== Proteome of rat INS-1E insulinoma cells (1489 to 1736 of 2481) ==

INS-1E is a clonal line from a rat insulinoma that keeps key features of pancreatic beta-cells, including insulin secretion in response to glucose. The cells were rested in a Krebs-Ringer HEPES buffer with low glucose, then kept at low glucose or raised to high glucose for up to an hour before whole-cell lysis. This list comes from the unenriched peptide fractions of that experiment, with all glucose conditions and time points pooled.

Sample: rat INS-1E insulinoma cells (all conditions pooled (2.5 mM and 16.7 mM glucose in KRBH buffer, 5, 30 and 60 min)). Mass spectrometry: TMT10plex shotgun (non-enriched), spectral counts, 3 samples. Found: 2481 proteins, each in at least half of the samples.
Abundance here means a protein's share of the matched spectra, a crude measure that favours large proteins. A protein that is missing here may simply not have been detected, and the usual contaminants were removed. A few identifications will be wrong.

gene	protein id	protein	share (ppm)
Gpc4	Q642B0	Glypican 4	150
Oxa1l	D3ZRH1	OXA1L, mitochondrial inner membrane protein	150
Ybx2	D4A3P0	Y box binding protein 2	150
Fam50a	A6KRQ9	Similar to XAP-5 protein (Predicted), isoform CRA_a	150
Actr10	A0A8I6A8R4	Actin related protein 10	150
C1h11orf58	A6I8D2	Small acidic protein	150
Elapor1	F1MAB2	Endosome-lysosome associated apoptosis and autophagy regulator 1	150
Cstb	P01041	Cystatin-B	150
Golgb1	G3V6A8	Golgin B1	150
Rrm1	A0A8I5Y915	Ribonucleoside-diphosphate reductase	140
Fkbp8	Q3B7U9	Peptidyl-prolyl cis-trans isomerase FKBP8	140
Swi5	Q63ZV7	DNA repair protein SWI5 homolog	140
Timm13	P62076	Mitochondrial import inner membrane translocase subunit Tim13	140
Usp47	A0A8I6A571	Ubiquitin carboxyl-terminal hydrolase 47	140
Prune1	Q6AYG3	Exopolyphosphatase PRUNE1	140
Erlin1	B1WBY7	Erlin-1	140
Pum1	A6ISP6	Pumilio homolog 1	140
Prkra	Q4V8C7	Interferon-inducible double-stranded RNA-dependent protein kinase activator A	140
Tom1l2	A0A8I5ZP70	Target of myb1 like 2 membrane trafficking protein	140
Vamp7	Q9JHW5	Vesicle-associated membrane protein 7	140
Ubqln1	Q9JJP9	Ubiquilin-1	140
Cox7a2l_predicted	A6H9M3	Cytochrome c oxidase subunit 7A2-like, mitochondrial	140
Vbp1	A6KU95	Prefoldin subunit 3	140
Epdr1	Q5XII0	Mammalian ependymin-related protein 1	140
Luc7l1	G3V9R0	LUC7-like	140
Mcmbp	B1H268	Mini-chromosome maintenance complex-binding protein	140
Lancl1	Q9QX69	Glutathione S-transferase LANCL1	140
Gnat3	P29348	Guanine nucleotide-binding protein G(t) subunit alpha-3	140
Gabpa	D4ACQ9	GA binding protein transcription factor subunit alpha	140
Kpna3	Q56R18	Importin subunit alpha	140
Rfc4	F7FPS8	Replication factor C subunit 4	140
Eif2b2	Q62818	Translation initiation factor eIF2B subunit beta	140
Plcxd3	D4A1H2	Phosphatidylinositol-specific phospholipase C, X domain containing 3	140
Vamp3	P63025	Vesicle-associated membrane protein 3	140
Cops7a	G3V8Z9	COP9 signalosome subunit 7A	140
Ndufb8	B2RYS8	NADH dehydrogenase [ubiquinone] 1 beta subcomplex subunit 8, mitochondrial	140
Dap	Q9QX67	Death-associated protein 1	140
Srsf3	Q0ZFS8	Serine/arginine-rich splicing factor 3	140
Faf1	Q924K2	FAS-associated factor 1	140
Rbm12	A0A9K3Y8G9	RNA-binding protein 12	140
Nup210	P11654	Nuclear pore membrane glycoprotein 210	140
Pam	P14925	Peptidylglycine alpha-amidating monooxygenase	140
Lgals3bp	O70513	Galectin-3-binding protein	140
Snx3	Q5U211	Sorting nexin-3	140
Ncln	Q5XIA1	BOS complex subunit NCLN	140
Ewsr1	A0A140UHY3	EWS RNA-binding protein 1	140
Dazap1	A0A8I6ANV1	DAZ associated protein 1	140
Mcu	A6K3V1	Calcium uniporter protein	140
Kpna4	F7FQB8	Karyopherin subunit alpha 4	140
Slc25a13	F1LZW6	Electrogenic aspartate/glutamate antiporter SLC25A13, mitochondrial	140
Stk3	O54748	Serine/threonine-protein kinase 3	140
Gtf2f2	Q01750	General transcription factor IIF subunit 2	140
Larp4	A0A8I6ABX4	La ribonucleoprotein 4	140
Ubxn4	Q5HZY0	UBX domain-containing protein 4	140
Ythdf2	Q1JU70	YTH domain-containing family protein	140
Tra2b	P62997	Transformer-2 protein homolog beta	140
Mia2	A0A8I5ZSK4	Melanoma inhibitory activity protein 2	140
Mtap	Q7TP15	S-methyl-5'-thioadenosine phosphorylase	140
Slc25a24	B1WC67	Mitochondrial adenyl nucleotide antiporter SLC25A24	130
Usp39	A6IAA2	Ubiquitin carboxyl-terminal hydrolase 39	130
Sbds	Q5RK30	Ribosome maturation protein SBDS	130
Uba6	A0ABK0LTY5	Ubiquitin-like modifier activating enzyme 6	130
Gtf3c4	A0A8I6AGY8	General transcription factor IIIC subunit 4	130
Scamp3	E9PTW1	Secretory carrier-associated membrane protein	130
Htra2	F7FLZ6	Serine protease HTRA2, mitochondrial	130
Spock2	A0ABK0M3A9	SPARC/osteonectin, cwcv and kazal like domains proteoglycan 2	130
Gsk3b	P18266	Glycogen synthase kinase-3 beta	130
AABR07021955.1	A0A0G2JU83	Delta(14)-sterol reductase LBR	130
Rassf6	Q4QR82	Ras association domain-containing protein 6	130
Ppp1r21	F1LYZ8	Protein phosphatase 1 regulatory subunit 21	130
Ammecr1l	G3V9S2	AMMECR1 like	130
Tp53i11	B3DMA0	Tumor protein p53-inducible protein 11	130
Washc4	A0ABK0LHS6	WASH complex subunit 4	130
Abcf2	A0A096MIV5	ATP binding cassette subfamily F member 2	130
Gosr2	O35165	Golgi SNAP receptor complex member 2	130
Lsm14b	A0A0G2JZY0	LSM family member 14B	130
Parva	Q9HB97	Alpha-parvin	130
Ogfr	Q9QXY4	Opioid growth factor receptor	130
Cat	P04762	Catalase	130
Ndufb11	A6JZT7	NADH dehydrogenase [ubiquinone] 1 beta subcomplex subunit 11, mitochondrial	130
Pfdn4	M0R5N4	Prefoldin subunit 4	130
Fkbp1a	Q62658	Peptidyl-prolyl cis-trans isomerase FKBP1A	130
Gda	Q9WTT6	Guanine deaminase	130
Marcks	P30009	Myristoylated alanine-rich C-kinase substrate	130
Arpc1a	Q99PD4	Actin-related protein 2/3 complex subunit 1A	130
Rpap3	Q68FQ7	RNA polymerase II-associated protein 3	130
Nipsnap3b	A0A8I6G695	Nipsnap homolog 3A (C. elegans)	130
Map7	A0ABK0L9L9	Microtubule-associated protein 7	130
Dpp9	A0A8I6GBE0	dipeptidyl-peptidase IV	130
Pnpt1	G3V6G7	Polyribonucleotide nucleotidyltransferase 1, mitochondrial	130
Arpc3_predicted	A6J198	Actin-related protein 2/3 complex subunit 3	130
Prrc2a	Q6MG48	Protein PRRC2A	130
Rab9a	Q99P75	Ras-related protein Rab-9A	130
Pbdc1	G3V6C3	Polysaccharide biosynthesis domain containing 1	130
Paf1	Q4V886	RNA polymerase II-associated factor 1 homolog	130
Ccdc47	Q5U2X6	PAT complex subunit CCDC47	130
Ptrhd1	D3ZBG6	peptidyl-tRNA hydrolase	130
Cul2	D4A0H4	Cullin 2	120
Znrd2	A6HZ96	Mammary tumor virus receptor 2, isoform CRA_a	120
Nup54	P70582	Nuclear pore complex protein Nup54	120
Nubp2	Q68FS1	Cytosolic Fe-S cluster assembly factor NUBP2	120
Rrp12	M0R3M8	Ribosomal RNA processing 12	120
Elavl4	O09032	ELAV-like protein 4	120
Serpinb6a	A0ABK0LM84	Serpin B6	120
Wbp11	Q5PQQ2	WW domain-binding protein 11	120
Atp6v1d	A0A8I6A161	V-type proton ATPase subunit D	120
Thoc2	A0A0G2K8V3	THO complex subunit 2	120
Emc3	Q5U2V8	ER membrane protein complex subunit 3	120
Pdlim1	P52944	PDZ and LIM domain protein 1	120
Muc13	P97881	Mucin-13	120
Ndufa6	D4A3V2	NADH dehydrogenase [ubiquinone] 1 alpha subcomplex subunit 6	120
Kdm3b	A0A8I5ZXX2	Lysine-specific demethylase	120
Qars1	Q66H61	Glutamine--tRNA ligase	120
Coq7	Q63619	NADPH-dependent 3-demethoxyubiquinone 3-hydroxylase, mitochondrial	120
Mapk14	P70618	Mitogen-activated protein kinase 14	120
Hdgfl2	Q925G1	Hepatoma-derived growth factor-related protein 2	120
Setd3	G3V6U9	Actin-histidine N-methyltransferase	120
Syap1	A6K2N4	Synapse-associated protein 1	120
Cadps	Q62717	Calcium-dependent secretion activator 1	120
Mtch2	A0A8I6AK45	Mitochondrial carrier 2	120
Agpat4	Q924S1	1-acyl-sn-glycerol-3-phosphate acyltransferase delta	120
Chmp5	Q4QQV8	Charged multivesicular body protein 5	120
Hypk	A0ABK0LRE4	Huntingtin interacting protein K	120
Mepce	G3V656	RNA methyltransferase	120
Gla	A0ABK0LNX9	Alpha-galactosidase	120
Ctc1	A0A8I6AE77	CST complex subunit CTC1	120
Lad1	G3V779	Ladinin 1	120
Polr1c	A6JIS7	DNA-directed RNA polymerases I and III subunit RPAC1	120
Coasy	Q5XIA5	Bifunctional coenzyme A synthase	120
Psmd7	D4AEH3	Proteasome 26S subunit, non-ATPase 7	120
Gosr1	Q62931	Golgi SNAP receptor complex member 1	120
Ptpn1	P20417	Tyrosine-protein phosphatase non-receptor type 1	120
Bpnt2	D4AD37	Golgi-resident adenosine 3',5'-bisphosphate 3'-phosphatase	120
Acp2	P20611	Lysosomal acid phosphatase	120
Eci2	Q5XIC0	Enoyl-CoA delta isomerase 2	120
Nfic	A0A8I5Y8C6	Nuclear factor 1	120
Mrpl40	P83565	Large ribosomal subunit protein mL40	120
Dync1i2	Q62871	Cytoplasmic dynein 1 intermediate chain 2	120
Nup62	P17955	Nuclear pore glycoprotein p62	120
Isg20	A0A0G2KA38	Interferon stimulated exonuclease gene 20	120
Hgs	Q9JJ50	Hepatocyte growth factor-regulated tyrosine kinase substrate	120
Cluh	A0A0U1RRV5	Clustered mitochondria protein homolog	120
Txndc17	B0K010	Thioredoxin domain-containing protein 17	120
Rhog	Q32PX6	Rho-related GTP-binding protein RhoG	120
Washc2	Q80X08	WASH complex subunit 2	120
Golga3	D3ZLD5	Golgin A3	120
Tsg101	Q6IRE4	Tumor susceptibility gene 101 protein	120
Gmfb	Q63228	Glia maturation factor beta	120
Wasf1	Q5BJU7	Actin-binding protein WASF1	120
Gadd45gip1	Q5XJW2	Large ribosomal subunit protein mL64	120
Mycbp	A6IS38	RCG31143	120
Gmppb	A6I329	Mannose-1-phosphate guanylyltransferase catalytic subunit beta	120
Mesd	Q5U2R7	LRP chaperone MESD	120
Atxn7l3b	A0ABK0L834	Ataxin 7-like 3B	120
Top2b	A0A8I5Y7L4	DNA topoisomerase 2	110
Grn	P23785	Progranulin	110
Eef1a2	P62632	Elongation factor 1-alpha 2	110
Stag2	A0A0G2K4D9	Cohesin subunit SA	110
Ass1	P09034	Argininosuccinate synthase	110
Ppp2r5c	A0A8I6A0C3	Serine/threonine-protein phosphatase 2A 56 kDa regulatory subunit	110
Dut	P70583	Deoxyuridine 5'-triphosphate nucleotidohydrolase	110
Prpf40a	A0A8I5ZVY5	Pre-mRNA processing factor 40 homolog A	110
Ankfy1	A0A8I5Y6Q8	Ankyrin repeat and FYVE domain containing 1	110
Sh3bgrl	A0A8I6GHH3	SH3 domain-binding glutamic acid-rich-like protein 1	110
Eif1ax	A0A8I6GJ49	Eukaryotic translation initiation factor 4C	110
Hspa4l_predicted	A6II31	Heat shock 70kDa protein 4-like (Predicted), isoform CRA_a	110
Pax6	P63016	Paired box protein Pax-6	110
Braf	A0ABK0LDY4	non-specific serine/threonine protein kinase	110
Ppp6r1	A0ABK0LTU6	Protein phosphatase 6, regulatory subunit 1	110
Appl1	A0ABK0M7T7	Adaptor protein, phosphotyrosine interacting with PH domain and leucine zipper 1	110
Tmx2	Q5XIK2	Thioredoxin-related transmembrane protein 2	110
Os9	Q5RKH6	Protein OS-9	110
Hccs	D3ZL85	Holocytochrome c-type synthase	110
Cbx5	B2RYU7	Cbx5 protein	110
Gprin3	A0ABK0LZG4	GPRIN family member 3	110
Mad2l1	A6KF36	Mitotic spindle assembly checkpoint protein MAD2A	110
Pcbp1	A0A8I6AH91	Poly(rC) binding protein 1	110
Paip1	A0A0G2JVP5	Polyadenylate-binding protein-interacting protein 1	110
Nubp1	Q5I0L4	Cytosolic Fe-S cluster assembly factor NUBP1	110
Rap1a	P62836	Ras-related protein Rap-1A	110
Sec11c	Q9WTR7	Signal peptidase complex catalytic subunit SEC11C	110
Kif1a	F1M4A4	Kinesin-like protein KIF1A	110
Stk24	B0LT89	Serine/threonine-protein kinase 24	110
Gnaz	P19627	Guanine nucleotide-binding protein G(z) subunit alpha	110
Lypla2	Q9QYL8	Acyl-protein thioesterase 2	110
Timm50	D3ZJX5	Mitochondrial import inner membrane translocase subunit TIM50	110
Prmt3	O70467	Protein arginine N-methyltransferase 3	110
Capn2	Q07009	Calpain-2 catalytic subunit	110
Nedd4	Q62940	E3 ubiquitin-protein ligase NEDD4	110
Madd	O08873	MAP kinase-activating death domain protein	110
Praf2	A0A0G2JTX2	PRA1 family protein	110
Maged2	Q9EPI7	Melanoma-associated antigen D1	110
Skic2	A0ABK0KVJ4	SKI2 subunit of superkiller complex	110
M6pr	Q6AY20	Cation-dependent mannose-6-phosphate receptor	110
Hnrnpa0	A0ABK0LU98	Heterogeneous nuclear ribonucleoprotein A0	110
Tmem33	Q9Z142	Transmembrane protein 33	110
Trappc3	Q5U1Z2	Trafficking protein particle complex subunit 3	110
Tsr2	A0A8I5ZLR7	Pre-rRNA-processing protein TSR2 homolog	110
Slirp	D4A4W6	SRA stem-loop-interacting RNA-binding protein, mitochondrial	110
Rab35	Q5U316	Ras-related protein Rab-35	110
Ap3b1	A0ABK0LIE5	AP-3 complex subunit beta	110
Polr2a	D4A5A6	DNA-directed RNA polymerase subunit	110
RT1.Ag	P70527	Protein involved in peptide presentation	110
Ubap2	A0A0G2JYI7	Ubiquitin-associated protein 2	110
Tmed4	A6IKS4	Transmembrane emp24 protein transport domain containing 4 (Predicted), isoform CRA_b	110
Epb41l3	A6KF70	Erythrocyte membrane protein band 4.1-like 3	110
Znf148	Q62806	Zinc finger protein 148	110
Brsk2	D3ZML2	Serine/threonine-protein kinase BRSK2	110
Dus3l	Q3KRC5	tRNA-dihydrouridine(47) synthase [NAD(P)(+)]-like	110
Flot2	Q9Z2S9	Flotillin-2	110
Rbbp4	A6J5N5	RCG64324	110
Epm2aip1	A6I3J2	RCG25289	110
Ncapd2	A6ILS7	Condensin complex subunit 1	110
Nsdhl	Q5PPL3	Sterol-4-alpha-carboxylate 3-dehydrogenase, decarboxylating	110
Mtx1	A0A0G2JU49	Metaxin-1	110
Wasl	O08816	Actin nucleation-promoting factor WASL	110
Tmt1a	Q3KRE2	Thiol methyltransferase 1A	110
Rplp1	P19944	Large ribosomal subunit protein P1	110
Ppt1	P45479	Palmitoyl-protein thioesterase 1	110
Enpp5	P84039	Ectonucleotide pyrophosphatase/phosphodiesterase family member 5	110
Amph	O08838	Amphiphysin	110
Sympk	A0A0G2K1E5	Symplekin scaffold protein	110
Rhot1	A1L1L6	Mitochondrial Rho GTPase	110
Hbs1l	Q6AXM7	HBS1-like protein	110
Stxbp2	Q62753	Syntaxin-binding protein 2	110
Naa25	Q6QI44	N-alpha-acetyltransferase 25, NatB auxiliary subunit	110
Hapln4	A0ABK0LGA2	Hyaluronan and proteoglycan link protein 4	110
Samm50	Q6AXV4	Sorting and assembly machinery component 50 homolog	110
Ero1a	Q8R4A1	ERO1-like protein alpha	110
Rala	P63322	Ras-related protein Ral-A	110
Nudt2	Q6PEC0	Bis(5'-nucleosyl)-tetraphosphatase [asymmetrical]	110
Prdx4	Q9Z0V5	Peroxiredoxin-4	110
Clta	P08081	Clathrin light chain A	110
Rab23	D3ZRM5	Ras-related protein Rab-23	110
Nup214	D4ACK1	Nucleoporin 214	110
Lamtor1	Q6P791	Ragulator complex protein LAMTOR1	110
Celf1	Q4QQT3	CUGBP Elav-like family member 1	110
Farsa	Q505J8	Phenylalanine--tRNA ligase alpha subunit	110
Ckb	P07335	Creatine kinase B-type	110
Ebna1bp2	M0RDZ0	EBNA1 binding protein 2	110
Cherp	D3ZAX5	Calcium homeostasis endoplasmic reticulum protein	110
Smarce1	Q56A18	SWI/SNF-related matrix-associated actin-dependent regulator of chromatin subfamily E member 1	110
Emd	Q63190	Emerin	110
Acadm	P08503	Medium-chain specific acyl-CoA dehydrogenase, mitochondrial	110
Yjefn3	A0ABK0LD16	NADH dehydrogenase [ubiquinone] 1 alpha subcomplex subunit 13	110
Tmem11	B0BN86	Transmembrane protein 11, mitochondrial	110
Tapbp	A0ABK0LGP5	TAP binding protein	110
Psmb7	Q9JHW0	Proteasome subunit beta type-7	110